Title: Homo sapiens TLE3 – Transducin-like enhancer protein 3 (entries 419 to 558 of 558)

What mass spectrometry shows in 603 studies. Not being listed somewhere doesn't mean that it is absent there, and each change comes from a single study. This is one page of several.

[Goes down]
- BRG1 knockout after 8 months vs early time point, in human HCT116 colorectal cancer cells: 1.5x (n=2)
- NCGC-6782 (1 µM, 24 h) vs DMSO, in human HT-1080 cells: 1.9x (n=4)
- ionizing radiation-induced senescence vs proliferating cells, in human hTERT RPE-1 retinal pigment epithelial cells: 2.1x (n=4)
- Zika virus infection vs mock, in empty-vector control cells, in human Huh7.5 hepatoma cells transduced with lentivirus: 2.3x (n=4)
- dengue virus 2 infection vs mock, in empty-vector control cells, in human Huh7.5 hepatoma cells transduced with lentivirus: 2.6x (n=5)
- replicative senescent vs proliferative, in NP-40-insoluble fraction of human IMR90 lung fibroblasts: 2.3x (n=4)
- replicative senescent vs proliferative, both ATP-supplemented, in NP-40-insoluble fraction of human IMR90 lung fibroblasts: 2.8x (n=4)
- Inflachromene (5 days) vs untreated, in proliferative early-passage human IMR90 lung fibroblasts: 1.9x (n=3)
- serum starvation (0.01% FBS, 1 day) vs complete medium, in proliferative early-passage human IMR90 lung fibroblasts: 2.1x (n=3)
- replicative senescent vs proliferative cells, in human IMR90 lung fibroblasts: 1.6x (n=4)
- replicative senescence vs proliferative cells, in human IMR90 lung fibroblasts: 2.5x (n=4)
- day 60 vs day 5 of maturation, cTnC D65A mutant, in human iPSC-derived cardiomyocytes: quantified only in D65A day 5 (n=3)
- day 28 of neuronal differentiation vs undifferentiated iPSCs, in human KOLF2.1J iPSCs differentiated into neurons in culture: 1.6x (n=5)
- day 5 vs day 3 of doxycycline-induced NGN3 differentiation, in human NGN3-inducible iPSC-derived neurons (NGN3m line) differentiated in culture: 2.1x (n=3)
- day 11 of differentiation vs day 0 iPSCs, in human Ff-I01 iPSCs differentiated into hepatocyte-like cells in 2D culture: 1.5x (n=3)
- day 13 of differentiation vs day 0 iPSCs, in human Ff-I01 iPSCs differentiated into hepatocyte-like cells in 2D culture: 2.1x (n=3)
- day 17 of differentiation vs day 0 iPSCs, in human Ff-I01 iPSCs differentiated into hepatocyte-like cells in 2D culture: 3.4x (n=2)
- day 21 of differentiation vs day 0 iPSCs, in human Ff-I01 iPSCs differentiated into hepatocyte-like cells in 2D culture: 3.6x (n=3)
- chronic BRAF-inhibitor resistant vs parental, both DMSO-treated, in human K029A melanoma cells: 1.9x (n=3)
- 10 nM R1881 vs ethanol vehicle, in human LNCaP cells grown in charcoal-stripped serum medium: 2.1x (n=3)
- compound T (48 h) vs DMSO, in human LNCaP cells: 1.7x (n=3)
- palbociclib (7 days) vs DMSO, in serum-containing medium, in human MDA-MB-231 breast cancer cells: 1.8x (n=2)
- palbociclib (7 days) vs DMSO, serum-free medium for the last 24 h, in human MDA-MB-231 breast cancer cells: 1.9x (n=3)
- day 59 duct-like organoids vs day 13 pancreatic progenitors, in pancreatic cells differentiated in vitro from human embryonic stem cell line HUES8: 1.7x (n=3)
- PC3 prostate cancer cells vs benign RWPE-1 cells, both in MEM, in human PC3 prostate cancer cells vs human RWPE-1 benign prostate epithelial cells: 1.7x (n=3)
- compound T (48 h) vs DMSO, in human PC3 cells: 1.5x (n=3)
- KSFM vs MEM culture medium in RWPE-1 cells, in human RWPE-1 benign prostate epithelial cells: 1.6x (n=3)
- 10 µM TBBPA vs DMSO (8 days), in in vitro differentiated human SGBS adipocytes: 2x (n=4)
- FT671 vs DMSO, undifferentiated, in human SH-SY5Y neuroblastoma cells: 1.8x (n=3)
- VZV infection (22 h) vs uninfected, in human SK-N-BE2 neuroblastoma cells: 1.5x (n=4)
- SW620 vs SW480 cells, in human SW620 colorectal adenocarcinoma cells vs human SW480 colorectal adenocarcinoma cells: 1.7x (n=3)
- M2-like polarization (IL-4 + IL-13) vs M0 macrophages, in PMA-differentiated human THP-1 macrophages: 1.6x (n=3)
- temozolomide for 6 days vs untreated, in human U251 glioblastoma cells under continuous temozolomide treatment: 2.2x (n=5)
- Nutlin-3a (24 h) vs DMSO, in RFX7 knock-out cells, in human U2OS osteosarcoma cells: 1.5x (n=10)
- etoposide-resistant WERI-ETOR vs parental WERI-RB1, in human WERI-RB1 retinoblastoma cells: 3.1x (n=5)

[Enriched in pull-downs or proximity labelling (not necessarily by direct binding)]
- ARNTL pull-down vs IgG, enzalutamide-resistant 42D cells, in RIME pull-downs from human 42D enzalutamide-resistant prostate cancer cells: 9x (n=4)
- BirA*-GR pull-down vs BirA* alone, both with dexamethasone, in BioID streptavidin pull-downs of BirA*-GR from human Flp-In T-REx 293 cells vs streptavidin pull-downs of BirA* control from human Flp-In T-REx 293 cells: 6.4x (n=2)
- BirA*-CAPAM pull-down vs BirA* alone, in streptavidin BioID pull-downs from human HEK293 T-REx Flp-In cells: 2.9x (n=3)
- BirA*-CAPAM pull-down vs NLS-BirA*, in streptavidin BioID pull-downs from human HEK293 T-REx Flp-In cells: 4.2x (n=3)
- SRBD1-HA pull-down vs parental cells without HA tag, in anti-HA pull-downs from formaldehyde-crosslinked human HAP1 cells: 4.5x (n=4)
- anti-HUWE1 pull-down vs IgG control, in parental cells, in immunoprecipitates from human HCT116 cells: 5x (n=3)
- anti-HUWE1 pull-down vs IgG control, in HUWE1-WT cells, in immunoprecipitates from human HCT116 cells: 10x (n=3)
- HUWE1 pull-down vs IgG control, parental cells, in immunoprecipitates from parental human HCT116 cells: quantified only in Parental HUWE1 IP (n=3)
- EYA4-APEX vs cytosolic APEX, in APEX proximity-labelling streptavidin pull-downs from human HEK293 cells expressing mu-opioid receptor: 14x (n=3)
- N-terminal BirA-PAX3-FOXO1 proximity labelling vs BirA alone, in streptavidin pull-downs of biotinylated proteins from human HEK293T cells: 16x (n=4)
- C-terminal BirA-PAX3-FOXO1 proximity labelling vs BirA alone, in streptavidin pull-downs of biotinylated proteins from human HEK293T cells: 30x (n=4)
- BioID-Myc-EYA4 pull-down vs BioID-Myc alone, in streptavidin pull-downs of biotinylated proteins from human HEK293T cells expressing BioID-Myc constructs: 3.1x (n=4)
- TurboID-FOXN4 pull-down vs TurboID alone, in streptavidin pull-downs from human 293T cells expressing TurboID: 8.8x (n=3)
- MAFG miniTurbo pull-down (DMSO) vs NLS-miniTurbo control, in streptavidin pull-downs of biotinylated proteins from human HEK293T cells expressing miniTurbo fusions: quantified only in MAFG DMSO (n=2)
- ZNF746 miniTurbo pull-down (DMSO) vs NLS-miniTurbo control, in streptavidin pull-downs of biotinylated proteins from human HEK293T cells expressing miniTurbo fusions: quantified only in ZNF746 DMSO (n=3)
- APEX2-lamin A fusion vs free APEX2, in streptavidin pull-downs of biotinylated proteins from live human HEK293T cells expressing APEX2 constructs: 2.7x (n=4)
- MYB ChIP vs IgG ChIP, both DMSO-treated, in ChIP pull-downs of crosslinked chromatin from human Jurkat cells: 7.7x (n=4)
- MYB ChIP vs IgG ChIP, both dTAG-treated, in ChIP pull-downs of crosslinked chromatin from human Jurkat cells: 4.7x (n=4)
- ARNTL pull-down vs IgG, cells in FBS, in RIME pull-downs from human LNCaP prostate cancer cells: 5.2x (n=4)
- ARNTL pull-down vs IgG, cells treated with enzalutamide for 48 h, in RIME pull-downs from human LNCaP prostate cancer cells: 3.3x (n=4)
- FOXA1-BioID vs GFP-BioID, in streptavidin pull-downs of BioID fusions from human LNCaP cells: 6.7x (n=3)
- ERα-Flag BAR without doxycycline vs with doxycycline (ERα-Flag silenced), in anti-Flag BAR pull-downs from human MCF7-Tet-Off cells with inducible ERα-Flag: 6.3x (n=3)
- C/EBPα p42-BirA vs BirA alone, in neutravidin pull-downs of biotinylated proteins from human NB4 cells expressing BirA ligase: 21x (n=8)
- C/EBPα p30-BirA vs BirA alone, in neutravidin pull-downs of biotinylated proteins from human NB4 cells expressing BirA ligase: 11x (n=4)
- TurboID-PML 3MAS mutant vs TurboID alone, in streptavidin pull-downs from human U2OS cell lines stably expressing TurboID constructs: 5.3x (n=3)
- myc-BirA*-TLE1 proximity labelling vs myc-BirA* alone, in streptavidin pull-downs from human U2OS cells expressing myc-BirA* constructs: quantified only in TLE1 bait (n=2)
- myc-BirA*-TLE3 proximity labelling vs myc-BirA* alone, in streptavidin pull-downs from human U2OS cells expressing myc-BirA* constructs: quantified only in TLE3 bait (n=2)
- TurboID-Δ133p53β pull-down vs TurboID alone, in streptavidin pull-downs from human U2OS Flp-In T-REx cells expressing TurboID fusions, induced with tetracycline for 24 h: quantified only in Δ133p53β (n=3)
- TurboID-Δ40p53α pull-down vs TurboID alone, in streptavidin pull-downs from human U2OS Flp-In T-REx cells expressing TurboID fusions, induced with tetracycline for 24 h: quantified only in Δ40p53α (n=3)
- SUMO2/3 pull-down vs IgG control pull-down, vehicle-treated, in RIME chromatin pull-downs from human VCaP cells: 36x (n=3)
- AR pull-down vs normal rabbit serum control pull-down, both with DHT for 2 h, in RIME chromatin pull-downs from human VCaP cells: 23x (n=3)

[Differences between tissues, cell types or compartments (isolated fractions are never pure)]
- membrane/organelle fraction vs cytosol, resting cells, in Homo sapiens CD4+ T cells: 1.9x lower (n=3)
- nucleus vs cytoplasm in mock-infected cells, in Homo sapiens cultured cells: 7.1x lower (n=4)
- cultured fibroblasts vs cultured keratinocytes, in Homo sapiens: 2.8x lower (n=5)
- foreskin fibroblasts vs H9 embryonic stem cells, in Homo sapiens: 1.5x lower (n=3)
- foreskin fibroblasts vs HS980 embryonic stem cells, in Homo sapiens: 1.3x lower (n=3)
- HCT116 vs HCT15 cells, both with BSA vehicle, in Homo sapiens: 1.5x higher (n=6)
- nuclear fraction vs cytoplasmic fraction, in Homo sapiens HEK293F cells: 16x higher (n=4)
- microsomes vs cell lysate, in human HEK293T cells expressing cleavable epitope-tagged REEP5: 1.4x lower (n=3)
- microsomes vs cell lysate, in human HEK293T cells expressing cleavable epitope-tagged SEC61b: 1.8x lower (n=3)
- hiPS cells vs HEK293 cells, both carrying inducible KRAB-dCas9, in Homo sapiens: 2.4x lower (n=3)
- CD44-negative GLAST-negative oligodendrocyte-like cells vs CD44-positive GLAST-positive astrocyte-like cells, in sorted cells of the IDH1-mutant astrocytoma-derived line LGG275 after growth factor withdrawal: 1.7x higher (n=3)
- nucleus vs cytosol, in human neural stem cells: 1.6x lower (n=4)
- hSYN1::dTomato+ neurons vs SOX2::EGFP+ progenitors at day 40, in Homo sapiens: 1.4x lower (n=3)

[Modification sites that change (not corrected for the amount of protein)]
- K184 acetylation (Q04726): MS-275 (3 µM, 24 h) vs untreated, in human HAP1 cells: 1.5x lower (n=3)
- K225 acetylation (Q04726): MS-275 (3 µM, 24 h) vs untreated, in human HAP1 cells: 2.1x higher (n=3)
- K225 acetylation (Q04726): HDAC3 knockout with catalytically inactive HDAC3 vs wild type, in human HAP1 cells: 1.5x higher (n=3)
- K225 acetylation (Q04726): KANSL2 knockout vs wild type, in human JJN3 multiple myeloma cells: 1.5x higher (n=4)
- K232 acetylation (Q04726): KANSL2 knockout vs wild type, in human JJN3 multiple myeloma cells: 1.4x higher (n=4)
- K309 acetylation (Q04726): MS-275 (3 µM, 24 h) vs untreated, in human HAP1 cells: 1.4x higher (n=3)
- K316 acetylation (Q04726): MS-275 (3 µM, 24 h) vs untreated, in human HAP1 cells: 1.3x higher (n=3)
- S203 phosphorylation (Q04726): CT45 siRNA vs control siRNA, carboplatin, in human 59M ovarian cancer cells: 1.7x lower (n=4)
- S203 phosphorylation (Q04726): USP7 inhibitor (4 h) vs untreated, in human retinal pigment epithelial cells: 1.5x lower (n=2)
- S203 phosphorylation (Q04726): DYRK1A(WT)-SFB overexpression vs parental, in human RPE-1 retinal pigment epithelial cells: 1.3x higher (n=4)
- S203 phosphorylation (Q04726): kinase-dead DYRK1A(K188R)-SFB vs wild-type DYRK1A-SFB overexpression, in human RPE-1 retinal pigment epithelial cells: 1.5x lower (n=4)
- S203 phosphorylation (Q04726): differentiated adipocytes (solvent) vs preadipocytes, in differentiated human SGBS adipocytes at day 12 vs human SGBS preadipocytes: 2.4x lower (n=4)
- S217 phosphorylation (Q04726): vvDD-IL2 vaccinia virus infection vs mock, in human PANC-1 pancreatic carcinoma cells: 1.4x lower (n=4)
- S217 phosphorylation (Q04726): DYRK1B-SFB overexpression (doxycycline, 36 h) vs DYRK1B control line, in human RPE1 epithelial cells: 1.6x higher (n=2)
- S217 phosphorylation (Q04726): DYRK1A(WT)-SFB overexpression vs parental, in human RPE-1 retinal pigment epithelial cells: 2.6x higher (n=4)
- S217 phosphorylation (Q04726): kinase-dead DYRK1A(K188R)-SFB vs wild-type DYRK1A-SFB overexpression, in human RPE-1 retinal pigment epithelial cells: 3x lower (n=4)
- S240 phosphorylation (Q04726): cisplatin for 24 h vs untreated, V5 control cells, in human OVCAR5 ovarian cancer cells: 2.2x higher (n=4)
- S240 phosphorylation (Q04726): cisplatin for 24 h vs untreated, V5-CT45 cells, in human OVCAR5 ovarian cancer cells: 3.4x higher (n=4)
- S240 phosphorylation (Q04726): DYRK1B-SFB overexpression (doxycycline, 36 h) vs DYRK1B control line, in human RPE1 epithelial cells: 1.4x lower (n=2)
- S240 phosphorylation (Q04726): 4 days vs 0 min of differentiation, in human pluripotent stem cells differentiating into cerebral organoids: 2x higher (n=4)
- S245 phosphorylation (Q04726): activation for 6 h vs unstimulated, in human Jurkat T cells: 1.5x higher (n=3)
- S245 phosphorylation (Q04726): activation for 18 h vs unstimulated, in human Jurkat T cells: 1.7x lower (n=3)
- S245 phosphorylation (Q04726): cisplatin for 24 h vs untreated, V5-CT45 cells, in human OVCAR5 ovarian cancer cells: 3.4x higher (n=4)
- S245 phosphorylation (Q04726): LB-100 (4 µM, 12 h) vs untreated, in human SW-480 colorectal adenocarcinoma cells: 2.3x lower (n=4)
- S263 phosphorylation (Q04726): cisplatin for 24 h vs untreated, V5-CT45 cells, in human OVCAR5 ovarian cancer cells: 2.3x higher (n=4)
- S263 phosphorylation (Q04726): LB-100 (4 µM, 12 h) vs untreated, in human SW-480 colorectal adenocarcinoma cells: 1.7x lower (n=4)
- S263 and/or S267 phosphorylation (Q04726): DYRK1A(WT)-SFB overexpression vs parental, in human RPE-1 retinal pigment epithelial cells: 1.7x higher (n=4)
- S263 and/or S267 phosphorylation (Q04726): 10 µM L41 (72 h) vs untreated, in human U251 glioblastoma cells: 1.8x higher (n=4)
- S267 phosphorylation (Q04726): HBSS starvation (1 h) vs fed DMEM, in human A549 cells: 2.2x lower (n=6)
- S267 phosphorylation (Q04726): cisplatin for 24 h vs untreated, V5-CT45 cells, in human OVCAR5 ovarian cancer cells: 2.4x higher (n=4)
- S267 phosphorylation (Q04726): 4 days vs 0 min of differentiation, in human pluripotent stem cells differentiating into cerebral organoids: 1.3x lower (n=4)
- S267 phosphorylation (Q04726): 8 days vs 0 min of differentiation, in human pluripotent stem cells differentiating into cerebral organoids: 1.5x lower (n=4)
- S267 phosphorylation (Q04726): LB-100 (4 µM, 12 h) vs untreated, in human SW-480 colorectal adenocarcinoma cells: 1.8x lower (n=4)
- S286 phosphorylation (Q04726): MRTX1257 (72 h) vs DMSO, in human NCI-H358 lung cancer cells: 1.4x lower (n=4)
- S286 phosphorylation (Q04726): MRTX1257 (24 h) vs DMSO, in human MIA PaCa-2 pancreatic cancer cells: 1.4x higher (n=4)
- S286 phosphorylation (Q04726): USP7 inhibitor (4 h) vs untreated, in human retinal pigment epithelial cells: 1.4x lower (n=2)
- S286 phosphorylation (Q04726): okadaic acid vs untreated, in human retinal pigment epithelial cells: 1.5x lower (n=3)
- S286 phosphorylation (Q04726): 2 µM rosiglitazone vs solvent control, in differentiated human SGBS adipocytes at day 12: 1.7x higher (n=4)
- S286 phosphorylation (Q04726): differentiated adipocytes (solvent) vs preadipocytes, in differentiated human SGBS adipocytes at day 12 vs human SGBS preadipocytes: 2.4x lower (n=4)
- S286 phosphorylation (Q04726): MRTX1257 (72 h) vs DMSO, in human SW837 colorectal cancer cells: 1.3x higher (n=4)
- S311 phosphorylation (Q04726): vvDD-IL2 vaccinia virus infection vs mock, in human PANC-1 pancreatic carcinoma cells: 1.9x lower (n=4)
- S413 phosphorylation (Q04726): 10% serum (10 min) vs untreated, in human BT-474 cells: 10x higher (n=4)
- S519 phosphorylation (Q04726): 10% serum (10 min) vs untreated, in human BT-474 cells: 3x lower (n=4)
- T259 phosphorylation (Q04726): activation for 6 h vs unstimulated, in human Jurkat T cells: 1.9x lower (n=3)
- T285 phosphorylation (Q04726): 10% serum (10 min) vs untreated, in human ML-1 cells: 90x higher (n=4)
- T285 phosphorylation (Q04726): kinase-dead DYRK1A(K188R)-SFB vs wild-type DYRK1A-SFB overexpression, in human RPE-1 retinal pigment epithelial cells: 1.5x lower (n=4)
- T296 phosphorylation (Q04726): DYRK1A(WT)-SFB overexpression vs parental, in human RPE-1 retinal pigment epithelial cells: 1.5x lower (n=4)
- T296 phosphorylation (Q04726): kinase-dead DYRK1A(K188R)-SFB vs wild-type DYRK1A-SFB overexpression, in human RPE-1 retinal pigment epithelial cells: 1.5x higher (n=4)
- T312 phosphorylation (Q04726): vvDD-IL2 vaccinia virus infection vs mock, in human PANC-1 pancreatic carcinoma cells: 2.8x lower (n=4)
- T319 phosphorylation (Q04726): activation for 18 h vs unstimulated, in human Jurkat T cells: 19x lower (n=3)
- T319 phosphorylation (Q04726): vvDD-IL2 vaccinia virus infection vs mock, in human PANC-1 pancreatic carcinoma cells: 1.8x lower (n=4)
- T319 phosphorylation (Q04726): kinase-dead DYRK1A(K188R)-SFB vs wild-type DYRK1A-SFB overexpression, in human RPE-1 retinal pigment epithelial cells: 1.4x lower (n=4)
- T321 phosphorylation (Q04726): vvDD-IL2 vaccinia virus infection vs mock, in human PANC-1 pancreatic carcinoma cells: 1.5x lower (n=4)
- T328 phosphorylation (Q04726): CT45 siRNA vs control siRNA, carboplatin, in human 59M ovarian cancer cells: 1.8x lower (n=4)
- T328 phosphorylation (Q04726): FGF4 (1 h) vs untreated, in human MCF-7 breast cancer cells: 3.1x lower (n=3)
- T334 phosphorylation (Q04726): 30 min anti-IgM stimulation vs unstimulated, both with DMSO solvent, in human BL-2 Burkitt lymphoma cells: 1.6x lower (n=2)
- T334 phosphorylation (Q04726): vvDD-IL2 vaccinia virus infection vs mock, in human PANC-1 pancreatic carcinoma cells: 1.3x lower (n=4)
- T334 phosphorylation (Q04726): 2 µM rosiglitazone vs solvent control, in differentiated human SGBS adipocytes at day 12: 1.6x lower (n=4)
- T334 phosphorylation (Q04726): differentiated adipocytes (solvent) vs preadipocytes, in differentiated human SGBS adipocytes at day 12 vs human SGBS preadipocytes: 1.7x lower (n=4)
- Y220 phosphorylation (Q04726): DYRK1A(WT)-SFB overexpression vs parental, in human RPE-1 retinal pigment epithelial cells: 2.7x higher (n=4)
- Y220 phosphorylation (Q04726): kinase-dead DYRK1A(K188R)-SFB vs wild-type DYRK1A-SFB overexpression, in human RPE-1 retinal pigment epithelial cells: 2.8x lower (n=4)